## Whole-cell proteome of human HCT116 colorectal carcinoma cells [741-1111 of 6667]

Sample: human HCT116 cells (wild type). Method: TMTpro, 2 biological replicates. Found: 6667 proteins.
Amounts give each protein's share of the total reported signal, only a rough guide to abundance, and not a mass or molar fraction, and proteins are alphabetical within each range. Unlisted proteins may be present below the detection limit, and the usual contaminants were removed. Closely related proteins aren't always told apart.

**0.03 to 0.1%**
* ATP-binding cassette sub-family F member 2 (ABCF2) [Q9UG63]
* Adenylosuccinate synthetase isozyme 2 (ADSS2) [P30520]
* Alkyldihydroxyacetonephosphate synthase, peroxisomal (AGPS) [O00116]
* Aldehyde dehydrogenase, mitochondrial (ALDH2) [P05091]
* Probable bifunctional dTTP/UTP pyrophosphatase/methyltransferase protein (ASMTL) [O95671]
* V-type proton ATPase subunit C 1 (ATP6V1C1) [P21283]
* Ataxin-10 (ATXN10) [Q9UBB4]
* BAG family molecular chaperone regulator 2 (BAG2) [O95816]
* BRCA2 and CDKN1A-interacting protein (BCCIP) [Q9P287]
* Bcl-2-associated transcription factor 1 (BCLAF1) [Q9NYF8]
* Calmodulin-3 (CALM3) [P0DP25]
* Peripheral plasma membrane protein CASK (CASK) [O14936]
* Serine/threonine-protein kinase MRCK beta (CDC42BPB) [Q9Y5S2]
* Inhibitor of nuclear factor kappa-B kinase subunit alpha (CHUK) [O15111]
* Chloride intracellular channel protein 4 (CLIC4) [Q9Y696]
* Calponin-2 (CNN2) [Q99439]
* Cytochrome c oxidase subunit 5B, mitochondrial (COX5B) [P10606]
* Src substrate cortactin (CTTN) [Q14247]
* Cullin-2 (CUL2) [Q13617]
* Cullin-5 (CUL5) [Q93034]
* Probable ATP-dependent RNA helicase DDX47 (DDX47) [Q9H0S4]
* ATP-dependent RNA helicase DHX29 (DHX29) [Q7Z478]
* H/ACA ribonucleoprotein complex subunit DKC1 (DKC1) [O60832]
* DnaJ homolog subfamily C member 3 (DNAJC3) [Q13217]
* Dynamin-1-like protein (DNM1L) [O00429]
* Dynamin-binding protein (DNMBP) [Q6XZF7]
* Deoxynucleotidyltransferase terminal-interacting protein 2 (DNTTIP2) [Q5QJE6]
* Dipeptidyl peptidase 3 (DPP3) [Q9NY33]
* Cytoplasmic dynein 1 light intermediate chain 1 (DYNC1LI1) [Q9Y6G9]
* Eukaryotic translation initiation factor 2 subunit 2 (EIF2S2) [P20042]
* Fatty acid-binding protein 5 (FABP5) [Q01469]
* Constitutive coactivator of PPAR-gamma-like protein 1 (FAM120A) [Q9NZB2]
* Protocadherin Fat 1 (FAT1) [Q14517]
* Ras GTPase-activating protein-binding protein 1 (G3BP1) [Q13283]
* Glucose-6-phosphate 1-dehydrogenase (G6PD) [P11413]
* Glutamate--cysteine ligase catalytic subunit (GCLC) [P48506]
* Rab GDP dissociation inhibitor beta (GDI2) [P50395]
* Golgi apparatus protein 1 (GLG1) [Q92896]
* Glutathione S-transferase omega-1 (GSTO1) [P78417]
* High mobility group protein B1 (HMGB1) [P09429]
* Heterogeneous nuclear ribonucleoprotein U-like protein 1 (HNRNPUL1) [Q9BUJ2]
* Insulin-like growth factor 2 mRNA-binding protein 2 (IGF2BP2) [Q9Y6M1]
* Cation-independent mannose-6-phosphate receptor (IGF2R) [P11717]
* Protein Red (IK) [Q13123]
* Inositol monophosphatase 1 (IMPA1) [P29218]
* KH domain-containing, RNA-binding, signal transduction-associated protein 1 (KHDRBS1) [Q07666]
* S-adenosylmethionine synthase isoform type-2 (MAT2A) [P31153]
* Mini-chromosome maintenance complex-binding protein (MCMBP) [Q9BTE3]
* Methionine aminopeptidase 2 (METAP2) [P50579]
* Large ribosomal subunit protein mL39 (MRPL39) [Q9NYK5]
* Large ribosomal subunit protein mL44 (MRPL44) [Q9H9J2]
* Metastasis-associated protein MTA1 (MTA1) [Q13330]
* Nucleosome assembly protein 1-like 1 (NAP1L1) [P55209]
* Nuclear cap-binding protein subunit 1 (NCBP1) [Q09161]
* Nucleobindin-1 (NUCB1) [Q02818]
* Nuclear pore complex protein Nup153 (NUP153) [P49790]
* Oxysterol-binding protein-related protein 8 (OSBPL8) [Q9BZF1]
* Polyadenylate-binding protein 1 (PABPC1) [P11940]
* Protein disulfide-isomerase A6 (PDIA6) [Q15084]
* Prefoldin subunit 6 (PFDN6) [O15212]
* ATP-dependent 6-phosphofructokinase, liver type (PFKL) [P17858]
* Phosphoglucomutase-1 (PGM1) [P36871]
* Phosphopentomutase (PGM2) [Q96G03]
* Plakophilin-3 (PKP3) [Q9Y446]
* Plastin-1 (PLS1) [Q14651]
* Polyribonucleotide nucleotidyltransferase 1, mitochondrial (PNPT1) [Q8TCS8]
* DNA-directed RNA polymerase I subunit RPA1 (POLR1A) [O95602]
* DNA-directed RNA polymerase II subunit RPB2 (POLR2B) [P30876]
* Liprin-beta-1 (PPFIBP1) [Q86W92]
* Pre-mRNA-processing factor 19 (PRPF19) [Q9UMS4]
* Proteasome subunit beta type-7 (PSMB7) [Q99436]
* Inactive tyrosine-protein kinase 7 (PTK7) [Q13308]
* Geranylgeranyl transferase type-2 subunit alpha (RABGGTA) [Q92696]
* Retinoblastoma-associated protein (RB1) [P06400]
* RNA-binding protein 14 (RBM14) [Q96PK6]
* Replication factor C subunit 5 (RFC5) [P40937]
* Large ribosomal subunit protein eL19 (RPL19) [P84098]
* Large ribosomal subunit protein eL38 (RPL38) [P63173]
* Small ribosomal subunit protein uS8 (RPS15A) [P62244]
* Small ribosomal subunit protein uS13 (RPS18) [P62269]
* Small ribosomal subunit protein eS24 (RPS24) [P62847]
* RNA transcription, translation and transport factor protein (RTRAF) [Q9Y224]
* SUMO-activating enzyme subunit 1 (SAE1) [Q9UBE0]
* Sorting and assembly machinery component 50 homolog (SAMM50) [Q9Y512]
* Succinate dehydrogenase [ubiquinone] iron-sulfur subunit, mitochondrial (SDHB) [P21912]
* Serpin H1 (SERPINH1) [P50454]
* Endophilin-A2 (SH3GL1) [Q99961]
* S-phase kinase-associated protein 1 (SKP1) [P63208]
* SRA stem-loop-interacting RNA-binding protein, mitochondrial (SLIRP) [Q9GZT3]
* Sorting nexin-6 (SNX6) [Q9UNH7]
* Serine/arginine repetitive matrix protein 1 (SRRM1) [Q8IYB3]
* Signal transducing adapter molecule 1 (STAM) [Q92783]
* SURP and G-patch domain-containing protein 2 (SUGP2) [Q8IX01]
* Tubulin-specific chaperone D (TBCD) [Q9BTW9]
* FAST kinase domain-containing protein 4 (TBRG4) [Q969Z0]
* Thimet oligopeptidase (THOP1) [P52888]
* Mitochondrial import inner membrane translocase subunit TIM44 (TIMM44) [O43615]
* Transmembrane emp24 domain-containing protein 10 (TMED10) [P49755]
* Tropomodulin-3 (TMOD3) [Q9NYL9]
* U2 snRNP-associated SURP motif-containing protein (U2SURP) [O15042]
* Uveal autoantigen with coiled-coil domains and ankyrin repeats (UACA) [Q9BZF9]
* Cytochrome b-c1 complex subunit 2, mitochondrial (UQCRC2) [P22695]
* Ubiquitin carboxyl-terminal hydrolase 14 (USP14) [P54578]
* Ubiquitin carboxyl-terminal hydrolase 39 (USP39) [Q53GS9]
* Wings apart-like protein homolog (WAPL) [Q7Z5K2]
* Zinc finger protein 638 (ZNF638) [Q14966]

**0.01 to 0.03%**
* Complex I assembly factor ACAD9, mitochondrial (ACAD9) [Q9H845]
* Medium-chain specific acyl-CoA dehydrogenase, mitochondrial (ACADM) [P11310]
* Actin-related protein 3 (ACTR3) [P61158]
* Afadin (AFDN) [P55196]
* Glycogen debranching enzyme (AGL) [P35573]
* Activator of 90 kDa heat shock protein ATPase homolog 1 (AHSA1) [O95433]
* Apoptosis-inducing factor 1, mitochondrial (AIFM1) [O95831]
* Adenylate kinase 4, mitochondrial (AK4) [P27144]
* A-kinase anchor protein 9 (AKAP9) [Q99996]
* Aldehyde dehydrogenase family 3 member A2 (ALDH3A2) [P51648]
* Annexin A4 (ANXA4) [P09525]
* AP-2 complex subunit alpha-2 (AP2A2) [O94973]
* AP-2 complex subunit mu (AP2M1) [Q96CW1]
* DNA repair nuclease/redox regulator APEX1 (APEX1) [P27695]
* Adipocyte plasma membrane-associated protein (APMAP) [Q9HDC9]
* AT-rich interactive domain-containing protein 1A (ARID1A) [O14497]
* Actin-related protein 2/3 complex subunit 2 (ARPC2) [O15144]
* ATPase family AAA domain-containing protein 3A (ATAD3A) [Q9NVI7]
* V-type proton ATPase subunit E 1 (ATP6V1E1) [P36543]
* Ribosome biogenesis protein BMS1 homolog (BMS1) [Q14692]
* Ribosome biogenesis protein BOP1 (BOP1) [Q14137]
* Nucleosome-remodeling factor subunit BPTF (BPTF) [Q12830]
* Ribosome biogenesis protein BRX1 homolog (BRIX1) [Q8TDN6]
* TATA-binding protein-associated factor 172 (BTAF1) [O14981]
* Transcription factor BTF3 (BTF3) [P20290]
* eIF5-mimic protein 1 (BZW2) [Q9Y6E2]
* Macrophage-capping protein (CAPG) [P40121]
* Histone-arginine methyltransferase CARM1 (CARM1) [Q86X55]
* CD2-associated protein (CD2AP) [Q9Y5K6]
* Pre-mRNA-processing factor 17 (CDC40) [O60508]
* Cell division cycle 5-like protein (CDC5L) [Q99459]
* Cadherin-3 (CDH3) [P22223]
* Chromosome alignment-maintaining phosphoprotein 1 (CHAMP1) [Q96JM3]
* Calcium homeostasis endoplasmic reticulum protein (CHERP) [Q8IWX8]
* Cysteine and histidine-rich domain-containing protein 1 (CHORDC1) [Q9UHD1]
* 2',3'-cyclic-nucleotide 3'-phosphodiesterase (CNP) [P09543]
* Coatomer subunit gamma-2 (COPG2) [Q9UBF2]
* COP9 signalosome complex subunit 2 (COPS2) [P61201]
* Carboxypeptidase D (CPD) [O75976]
* Copine-3 (CPNE3) [O75131]
* Cleavage and polyadenylation specificity factor subunit 2 (CPSF2) [Q9P2I0]
* Carnitine O-palmitoyltransferase 2, mitochondrial (CPT2) [P23786]
* Adapter molecule crk (CRK) [P46108]
* Crk-like protein (CRKL) [P46109]
* Crooked neck-like protein 1 (CRNKL1) [Q9BZJ0]
* Tyrosine-protein kinase CSK (CSK) [P41240]
* Casein kinase II subunit alpha (CSNK2A1) [P68400]
* Catenin beta-1 (CTNNB1) [P35222]
* NADH-cytochrome b5 reductase 3 (CYB5R3) [P00387]
* Dolichyl-diphosphooligosaccharide--protein glycosyltransferase 48 kDa subunit (DDOST) [P39656]
* Probable ATP-dependent RNA helicase DDX23 (DDX23) [Q9BUQ8]
* DNA fragmentation factor subunit alpha (DFFA) [O00273]
* Deoxyhypusine synthase (DHPS) [P49366]
* Disco-interacting protein 2 homolog B (DIP2B) [Q9P265]
* DnaJ homolog subfamily A member 1 (DNAJA1) [P31689]
* DnaJ homolog subfamily C member 2 (DNAJC2) [Q99543]
* Dynamin-2 (DNM2) [P50570]
* Dedicator of cytokinesis protein 7 (DOCK7) [Q96N67]
* Developmentally-regulated GTP-binding protein 1 (DRG1) [Q9Y295]
* Thymidylate kinase (DTYMK) [P23919]
* EF-hand domain-containing protein D2 (EFHD2) [Q96C19]
* Eukaryotic translation initiation factor 6 (EIF6) [P56537]
* Zinc phosphodiesterase ELAC protein 2 (ELAC2) [Q9BQ52]
* Echinoderm microtubule-associated protein-like 4 (EML4) [Q9HC35]
* Epoxide hydrolase 1 (EPHX1) [P07099]
* Epidermal growth factor receptor substrate 15 (EPS15) [P42566]
* Erbin (ERBIN) [Q96RT1]
* Extended synaptotagmin-1 (ESYT1) [Q9BSJ8]
* Electron transfer flavoprotein subunit alpha, mitochondrial (ETFA) [P13804]
* FAS-associated factor 1 (FAF1) [Q9UNN5]
* Flap endonuclease 1 (FEN1) [P39748]
* Protein farnesyltransferase/geranylgeranyltransferase type-1 subunit alpha (FNTA) [P49354]
* Far upstream element-binding protein 1 (FUBP1) [Q96AE4]
* Far upstream element-binding protein 3 (FUBP3) [Q96I24]
* Ras GTPase-activating protein-binding protein 2 (G3BP2) [Q9UN86]
* Glomulin (GLMN) [Q92990]
* Nucleolar GTP-binding protein 2 (GNL2) [Q13823]
* Glucosamine-6-phosphate deaminase 1 (GNPDA1) [P46926]
* Aspartate aminotransferase, mitochondrial (GOT2) [P00505]
* G-patch domain and KOW motifs-containing protein (GPKOW) [Q92917]
* Growth factor receptor-bound protein 2 (GRB2) [P62993]
* Gelsolin (GSN) [P06396]
* Glutathione S-transferase kappa 1 (GSTK1) [Q9Y2Q3]
* Glycogen [starch] synthase, muscle (GYS1) [P13807]
* Histone H2B type 2-F (H2BC18) [Q5QNW6]
* E3 ubiquitin-protein ligase HECTD1 (HECTD1) [Q9ULT8]
* Hexokinase-1 (HK1) [P19367]
* Porphobilinogen deaminase (HMBS) [P08397]
* Heme oxygenase 2 (HMOX2) [P30519]
* Protein Hook homolog 1 (HOOK1) [Q9UJC3]
* Hypoxanthine-guanine phosphoribosyltransferase (HPRT1) [P00492]
* Estradiol 17-beta-dehydrogenase 11 (HSD17B11) [Q8NBQ5]
* Very-long-chain 3-oxoacyl-CoA reductase (HSD17B12) [Q53GQ0]
* 17S U2 SnRNP complex component HTATSF1 (HTATSF1) [O43719]
* Isocitrate dehydrogenase [NAD] subunit beta, mitochondrial (IDH3B) [O43837]
* Inverted formin-2 (INF2) [Q27J81]
* Importin-9 (IPO9) [Q96P70]
* Integrin alpha-V (ITGAV) [P06756]
* Lysine-specific histone demethylase 1A (KDM1A) [O60341]
* Kinesin-like protein KIF1C (KIF1C) [O43896]
* Chromosome-associated kinesin KIF4A (KIF4A) [O95239]
* Kinesin light chain 1 (KLC1) [Q07866]
* Kinetochore-associated protein 1 (KNTC1) [P50748]
* Importin subunit alpha-1 (KPNA2) [P52292]
* Kynurenine--oxoglutarate transaminase 3 (KYAT3) [Q6YP21]
* Luc7-like protein 3 (LUC7L3) [O95232]
* Protein mago nashi homolog (MAGOH) [P61326]
* Mucosa-associated lymphoid tissue lymphoma translocation protein 1 (MALT1) [Q9UDY8]
* Mediator of RNA polymerase II transcription subunit 23 (MED23) [Q9ULK4]
* Transport and Golgi organization protein 1 homolog (MIA3) [Q5JRA6]
* E3 ubiquitin-protein ligase Midline-1 (MID1) [O15344]
* Malectin (MLEC) [Q14165]
* Helicase MOV-10 (MOV10) [Q9HCE1]
* Large ribosomal subunit protein uL1m (MRPL1) [Q9BYD6]
* Large ribosomal subunit protein uL11m (MRPL11) [Q9Y3B7]
* Large ribosomal subunit protein mL49 (MRPL49) [Q13405]
* Small ribosomal subunit protein mS31 (MRPS31) [Q92665]
* Small ribosomal subunit protein uS9m (MRPS9) [P82933]
* mRNA turnover protein 4 homolog (MRTO4) [Q9UKD2]
* Cytochrome c oxidase subunit 2 (MT-CO2) [P00403]
* Unconventional myosin-XVIIIa (MYO18A) [Q92614]
* N-alpha-acetyltransferase 50 (NAA50) [Q9GZZ1]
* Condensin complex subunit 3 (NCAPG) [Q9BPX3]
* NADH dehydrogenase [ubiquinone] 1 alpha subcomplex subunit 10, mitochondrial (NDUFA10) [O95299]
* NADH dehydrogenase [ubiquinone] 1 alpha subcomplex subunit 5 (NDUFA5) [Q16718]
* NADH dehydrogenase [ubiquinone] iron-sulfur protein 3, mitochondrial (NDUFS3) [O75489]
* NADH dehydrogenase [ubiquinone] flavoprotein 2, mitochondrial (NDUFV2) [P19404]
* Negative elongation factor B (NELFB) [Q8WX92]
* Protein Niban 2 (NIBAN2) [Q96TA1]
* MKI67 FHA domain-interacting nucleolar phosphoprotein (NIFK) [Q9BYG3]
* Omega-amidase NIT2 (NIT2) [Q9NQR4]
* 60S ribosomal export protein NMD3 (NMD3) [Q96D46]
* Nucleolar complex protein 4 homolog (NOC4L) [Q9BVI4]
* U3 small nucleolar RNA-associated protein NOL7 (NOL7) [Q9UMY1]
* Nucleolar protein 14 (NOP14) [P78316]
* NSFL1 cofactor p47 (NSFL1C) [Q9UNZ2]
* ADP-sugar pyrophosphatase (NUDT5) [Q9UKK9]
* FMR1-interacting protein NUFIP2 (NUFIP2) [Q7Z417]
* Nuclear pore complex protein Nup160 (NUP160) [Q12769]
* Nuclear pore complex protein Nup214 (NUP214) [P35658]
* Nuclear RNA export factor 1 (NXF1) [Q9UBU9]
* Origin recognition complex subunit 3 (ORC3) [Q9UBD5]
* Oxysterol-binding protein 1 (OSBP) [P22059]
* p21-activated protein kinase-interacting protein 1 (PAK1IP1) [Q9NWT1]
* Poly(A)-specific ribonuclease PARN (PARN) [O95453]
* Protein mono-ADP-ribosyltransferase PARP4 (PARP4) [Q9UKK3]
* Poly(rC)-binding protein 2 (PCBP2) [Q15366]
* 28 kDa heat- and acid-stable phosphoprotein (PDAP1) [Q13442]
* PDZ and LIM domain protein 1 (PDLIM1) [O00151]
* Sister chromatid cohesion protein PDS5 homolog B (PDS5B) [Q9NTI5]
* Phosphatidylethanolamine-binding protein 1 (PEBP1) [P30086]
* Phosphoribosylformylglycinamidine synthase (PFAS) [O15067]
* Prefoldin subunit 2 (PFDN2) [Q9UHV9]
* Prefoldin subunit 5 (PFDN5) [Q99471]
* 6-phosphogluconolactonase (PGLS) [O95336]
* Phosphoacetylglucosamine mutase (PGM3) [O95394]
* PHD finger protein 6 (PHF6) [Q8IWS0]
* Phosphatidylinositol transfer protein beta isoform (PITPNB) [P48739]
* Serine/threonine-protein kinase N2 (PKN2) [Q16513]
* Procollagen-lysine,2-oxoglutarate 5-dioxygenase 1 (PLOD1) [Q02809]
* Plexin-B2 (PLXNB2) [O15031]
* Mitochondrial-processing peptidase subunit beta (PMPCB) [O75439]
* Pinin (PNN) [Q9H307]
* DNA-directed RNA polymerase I subunit RPA49 (POLR1E) [Q9GZS1]
* Ribonucleases P/MRP protein subunit POP1 (POP1) [Q99575]
* NADPH--cytochrome P450 reductase (POR) [P16435]
* Inorganic pyrophosphatase 2, mitochondrial (PPA2) [Q9H2U2]
* Protein phosphatase methylesterase 1 (PPME1) [Q9Y570]
* Calcineurin subunit B type 1 (PPP3R1) [P63098]
* cAMP-dependent protein kinase type I-alpha regulatory subunit (PRKAR1A) [P10644]
* Protein arginine N-methyltransferase 5 (PRMT5) [O14744]
* U4/U6 small nuclear ribonucleoprotein Prp31 (PRPF31) [Q8WWY3]
* 26S proteasome regulatory subunit 10B (PSMC6) [P62333]
* 26S proteasome non-ATPase regulatory subunit 6 (PSMD6) [Q15008]
* Proteasome activator complex subunit 4 (PSME4) [Q14997]
* Paraspeckle component 1 (PSPC1) [Q8WXF1]
* Small ribosomal subunit protein mS39 (PTCD3) [Q96EY7]
* Prostaglandin E synthase 2 (PTGES2) [Q9H7Z7]
* Focal adhesion kinase 1 (PTK2) [Q05397]
* Tyrosine-protein phosphatase non-receptor type 1 (PTPN1) [P18031]
* Tyrosine-protein phosphatase non-receptor type 23 (PTPN23) [Q9H3S7]
* Sulfhydryl oxidase 2 (QSOX2) [Q6ZRP7]
* Ras-related protein Rab-21 (RAB21) [Q9UL25]
* Geranylgeranyl transferase type-2 subunit beta (RABGGTB) [P53611]
* Rap1 GTPase-GDP dissociation stimulator 1 (RAP1GDS1) [P52306]
* RNA-binding protein 12B (RBM12B) [Q8IXT5]
* RNA-binding protein 39 (RBM39) [Q14498]
* Retinol-binding protein 1 (RBP1) [P09455]
* Reticulocalbin-1 (RCN1) [Q15293]
* Replication factor C subunit 4 (RFC4) [P35249]
* E3 ubiquitin-protein ligase BRE1A (RNF20) [Q5VTR2]
* E3 ubiquitin-protein ligase BRE1B (RNF40) [O75150]
* mRNA cap guanine-N(7) methyltransferase (RNMT) [O43148]
* Aminopeptidase B (RNPEP) [Q9H4A4]
* RNA polymerase II-associated protein 3 (RPAP3) [Q9H6T3]
* Large ribosomal subunit protein uL15 (RPL27A) [P46776]
* Large ribosomal subunit protein eL32 (RPL32) [P62910]
* Large ribosomal subunit protein eL34 (RPL34) [P49207]
* Large ribosomal subunit protein uL29 (RPL35) [P42766]
* Ribosomal protein uL30-like (RPL7L1) [Q6DKI1]
* Large ribosomal subunit protein uL2 (RPL8) [P62917]
* Small ribosomal subunit protein uS11 (RPS14) [P62263]
* Remodeling and spacing factor 1 (RSF1) [Q96T23]
* Reticulon-4 (RTN4) [Q9NQC3]
* Protein SAAL1 (SAAL1) [Q96ER3]
* Serine--tRNA ligase, cytoplasmic (SARS1) [P49591]
* U4/U6.U5 tri-snRNP-associated protein 1 (SART1) [O43290]
* Ribosome maturation protein SBDS (SBDS) [Q9Y3A5]
* Sec1 family domain-containing protein 1 (SCFD1) [Q8WVM8]
* Sterol carrier protein 2 (SCP2) [P22307]
* Succinate dehydrogenase [ubiquinone] flavoprotein subunit, mitochondrial (SDHA) [P31040]
* Protein transport protein Sec31A (SEC31A) [O94979]
* Septin-7 (SEPTIN7) [Q16181]
* Leukocyte elastase inhibitor (SERPINB1) [P30740]
* 14-3-3 protein sigma (SFN) [P31947]
* Sideroflexin-1 (SFXN1) [Q9H9B4]
* SH3 and PX domain-containing protein 2B (SH3PXD2B) [A1X283]
* Serine hydroxymethyltransferase, cytosolic (SHMT1) [P34896]
* SAFB-like transcription modulator (SLTM) [Q9NWH9]
* SWI/SNF-related matrix-associated actin-dependent regulator of chromatin subfamily A member 4 (SMARCA4) [P51532]
* U1 small nuclear ribonucleoprotein 70 kDa (SNRNP70) [P08621]
* Small nuclear ribonucleoprotein Sm D2 (SNRPD2) [P62316]
* Sorting nexin-2 (SNX2) [O60749]
* Sorting nexin-9 (SNX9) [Q9Y5X1]
* C-Jun-amino-terminal kinase-interacting protein 4 (SPAG9) [O60271]
* Serine/arginine-rich splicing factor 9 (SRSF9) [Q13242]
* Signal transducer and activator of transcription 1-alpha/beta (STAT1) [P42224]
* Dolichyl-diphosphooligosaccharide--protein glycosyltransferase subunit STT3A (STT3A) [P46977]
* Syntaxin-binding protein 2 (STXBP2) [Q15833]
* Activated RNA polymerase II transcriptional coactivator p15 (SUB1) [P53999]
* Synaptotagmin-1 (SYT1) [P21579]
* Transgelin-2 (TAGLN2) [P37802]
* TAR DNA-binding protein 43 (TARDBP) [Q13148]
* Transcription elongation regulator 1 (TCERG1) [O14776]
* Very-long-chain enoyl-CoA reductase (TECR) [Q9NZ01]
* Protein TFG (TFG) [Q92734]
* Thyroid hormone receptor-associated protein 3 (THRAP3) [Q9Y2W1]
* Translation machinery-associated protein 16 (TMA16) [Q96EY4]
* Lamina-associated polypeptide 2, isoform alpha (TMPO) [P42166]
* Mitochondrial import receptor subunit TOM40 homolog (TOMM40) [O96008]
* DNA topoisomerase 2-alpha (TOP2A) [P11388]
* DNA topoisomerase 2-beta (TOP2B) [Q02880]
* TP53-binding protein 1 (TP53BP1) [Q12888]
* Tumor protein D52 (TPD52) [P55327]
* Tumor protein D54 (TPD52L2) [O43399]
* Pachytene checkpoint protein 2 homolog (TRIP13) [Q15645]
* Elongation factor Ts, mitochondrial (TSFM) [P43897]
* Splicing factor U2AF 65 kDa subunit (U2AF2) [P26368]
* NEDD8-activating enzyme E1 catalytic subunit (UBA3) [Q8TBC4]
* SUMO-conjugating enzyme UBC9 (UBE2I) [P63279]
* Ubiquitin-conjugating enzyme E2 K (UBE2K) [P61086]
* Ubiquitin-conjugating enzyme E2 N (UBE2N) [P61088]
* Nucleolar transcription factor 1 (UBTF) [P17480]
* Ubiquitin recognition factor in ER-associated degradation protein 1 (UFD1) [Q92890]
* UTP--glucose-1-phosphate uridylyltransferase (UGP2) [Q16851]
* Nucleolar pre-ribosomal-associated protein 1 (URB1) [O60287]
* U3 small nucleolar RNA-associated protein 15 homolog (UTP15) [Q8TED0]
* Vesicle-associated membrane protein-associated protein A (VAPA) [Q9P0L0]
* Protein virilizer homolog (VIRMA) [Q69YN4]
* Vacuolar protein sorting-associated protein 33B (VPS33B) [Q9H267]
* Serine/threonine-protein kinase VRK1 (VRK1) [Q99986]
* 5'-3' exoribonuclease 1 (XRN1) [Q8IZH2]
* ATP-dependent zinc metalloprotease YME1L1 (YME1L1) [Q96TA2]
* 14-3-3 protein beta/alpha (YWHAB) [P31946]
* Centromere/kinetochore protein zw10 homolog (ZW10) [O43264]